Title: Rattus norvegicus Rhog Rho-related GTP-binding protein RhoG [Q32PX6]

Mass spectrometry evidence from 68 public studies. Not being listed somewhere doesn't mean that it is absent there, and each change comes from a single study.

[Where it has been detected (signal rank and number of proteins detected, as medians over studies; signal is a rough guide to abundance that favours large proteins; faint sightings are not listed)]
- NR8383 cells | rank 290 of 6000 (1 study)
- trigeminal ganglion | rank 290 of 4800 (1 study)
- spinal cord | rank 490 of 6700 (2 studies, 310 to 680)
- oligodendrocyte precursor cells | rank 480 of 3400 (1 study)
- cerebellar white matter | rank 600 of 4900 (1 study)
- bone marrow mesenchymal stromal cells | rank 770 of 7300 (1 study)
- medial amygdala | rank 640 of 4500 (1 study)
- nucleus accumbens | rank 880 of 5900 (2 studies, 860 to 910)
- spinal dorsal horn | rank 500 of 1700 (1 study)
- glomerulus | rank 950 of 6200 (1 study)
- hippocampus | rank 810 of 4200 (10 studies, middle half 640 to 1100)
- frontal cortex | rank 990 of 5800 (2 studies, 690 to 1300)
- lung | rank 1100 of 7600 (2 studies, 1100 to 1200)
- biotube graft | rank 520 of 1600 (1 study)
- medial prefrontal cortex | rank 1000 of 4500 (1 study)
- neocortex | rank 970 of 3300 (1 study)
- thymus | rank 1100 of 3800 (1 study)
- astrocytes | rank 1100 of 3700 (1 study)
- blood | rank 650 of 1400 (1 study)
- kidney tubules | rank 1500 of 5900 (1 study)
- brain | rank 1200 of 3600 (4 studies, 540 to 1700)
- urine | rank 840 of 1900 (1 study)
- neurointermediate lobe of pituitary | rank 1700 of 7400 (2 studies, 1300 to 2200)
- INS-1E cells | rank 1600 of 6300 (2 studies, 1600 to 1700)
- atrial cardiomyocytes | rank 1400 of 4400 (1 study)
- kidney | rank 1700 of 6200 (4 studies, 1200 to 2200)
- right ventricle | rank 1700 of 5300 (1 study)
- left ventricle | rank 1700 of 5400 (1 study)
- Sertoli cells | rank 1500 of 4400 (1 study)
- PC12 cells | rank 1500 of 3600 (1 study)
- INS-1 cells | rank 1800 of 5000 (1 study)
- right atrium | rank 1900 of 5700 (1 study)
- cultured neuronal cells | rank 2000 of 6300 (1 study)
- left atrium | rank 2000 of 5600 (1 study)
- submandibular gland | rank 1800 of 4700 (1 study)
- cardiomyocyte-neuron co-culture | rank 1400 of 2500 (1 study)
- colon | rank 1200 of 1800 (1 study)
- heart left ventricle | rank 1800 of 3400 (3 studies, 1400 to 2200)
- liver | rank 2100 of 4100 (5 studies, 1700 to 2600)
- heart | rank 2500 of 5500 (4 studies, 1900 to 2900)
- R28 cells | rank 2200 of 4200 (1 study)
- cerebellum molecular layer | rank 2500 of 5100 (1 study)
- cardiomyocytes | rank 2500 of 4700 (2 studies)
- testis | rank 2800 of 4400 (2 studies, 1900 to 3600)

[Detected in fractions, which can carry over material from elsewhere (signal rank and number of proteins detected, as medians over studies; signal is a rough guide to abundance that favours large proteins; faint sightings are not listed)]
- L6 myoblasts, membranes | rank 470 of 6200 (1 study)
- brain, synaptic vesicles | rank 330 of 2300 (2 studies, 250 to 400)
- hippocampus, synaptoneurosomes | rank 860 of 3800 (1 study)
- striatum, membranes | rank 700 of 2400 (1 study)
- frontal cortex, synaptosomes | rank 1200 of 6700 (1 study)
- INS-1E cells, membranes | rank 1700 of 9300 (1 study)
- INS-1E cells, cytoplasm | rank 1500 of 6800 (1 study)
- liver, microsomes | rank 1400 of 5400 (1 study)

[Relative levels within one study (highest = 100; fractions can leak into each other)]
- lung 100, kidney 50, skeletal muscle 42, testis 21
- microvascular fragment spheroids 100, angiotumoroids 79, tumor cell spheroids 46
- fractions of INS-1E cells: cytoplasm 100, whole 79, membranes 69, nucleus 26

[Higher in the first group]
- angiotumoroid (tumor cells plus microvascular fragments) vs tumor cell spheroid, in angiotumoroids of primary rat breast tumor cells co-cultured with adipose-derived microvascular fragments in low-attachment culture vs spheroids of primary rat breast tumor cells grown in low-attachment culture: 1.7-fold (n=4)
- Tbx18 transduction vs GFP transduction, in neonatal rat ventricular myocytes in culture: 1.3-fold (n=5)

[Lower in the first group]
- NHE6 knockout vs wild type, in hippocampus of 8.5-month-old male rats: 1.5-fold (n=7)
- 7-day myotubes vs undifferentiated myoblasts, in membrane-enriched fraction of rat L6 myoblast cell line differentiated into myotubes: 1.7-fold (n=3)

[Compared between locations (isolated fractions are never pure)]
- nucleus vs total lysate, in Rattus norvegicus INS-1E cells: 3.1-fold lower (n=3)
- tubules vs glomeruli, after ex vivo perifusion, in Rattus norvegicus: 2-fold lower (n=3)
- lung vs kidney, in Rattus norvegicus: 1.9-fold higher (n=4)
- testis vs kidney, in Rattus norvegicus: 2.3-fold lower (n=4)